Title: LOC100788825 (Cytochrome b5 heme-binding domain-containing protein) in Glycine max

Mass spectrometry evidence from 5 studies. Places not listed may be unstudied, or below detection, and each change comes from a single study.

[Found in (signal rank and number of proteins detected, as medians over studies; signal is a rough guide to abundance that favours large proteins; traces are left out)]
- leaf  no. 670 of 1900 (1 study)
- alternative protein food  no. 1400 of 4300 (1 study)
- root  no. 1700 of 5500 (1 study)
- radicle  no. 2100 of 3100 (1 study)
- seed  no. 2400 of 3500 (1 study)